# I79_022353, Carbonyl reductase (NADPH) in Cricetulus griseus

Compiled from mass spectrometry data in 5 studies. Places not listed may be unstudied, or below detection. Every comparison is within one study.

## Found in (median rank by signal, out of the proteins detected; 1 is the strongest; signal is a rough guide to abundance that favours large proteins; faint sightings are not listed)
* CHO-K1 cells: #840 of 4400 (3 studies, 320 to 1800)
* CHO-K1GS cells: #3300 of 4700 (1 study)

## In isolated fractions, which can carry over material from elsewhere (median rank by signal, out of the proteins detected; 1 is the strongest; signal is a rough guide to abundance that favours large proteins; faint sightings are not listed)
* CHO cells, culture medium: #190 of 1400 (1 study)
* CHO cells, subcellular fractions pooled: #1300 of 4600 (1 study)

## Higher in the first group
* stationary phase (168 h) vs exponential growth phase (96 h) — non-antibody-producing CHO-K1GS cells grown in shake-flask culture — 1.5-fold (n=4)